# SLC25A51 – Solute carrier family 25 member 51, Sus scrofa [A0A286ZPD0]

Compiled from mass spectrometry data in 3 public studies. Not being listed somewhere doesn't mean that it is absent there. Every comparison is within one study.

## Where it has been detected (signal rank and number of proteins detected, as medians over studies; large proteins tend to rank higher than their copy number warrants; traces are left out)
  oocytes	#700 of 1700 (1 study)
  anterior pituitary cells	#1800 of 6400 (1 study)
  jejunum	#2100 of 3500 (1 study)